## Trypanosoma cruzi Tc00.1047053511025.70 T-complex protein 1 subunit alpha

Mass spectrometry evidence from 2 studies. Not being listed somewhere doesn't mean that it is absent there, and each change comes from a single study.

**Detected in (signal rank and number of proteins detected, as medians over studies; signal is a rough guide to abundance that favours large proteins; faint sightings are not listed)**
• amastigotes  #140 of 4700 (1 study)
• trypomastigotes  #200 of 3400 (1 study)
• epimastigotes  #480 of 7500 (1 study)
• cultured cells  #280 of 1900 (1 study)
• cultured cells  #390 of 1900 (1 study)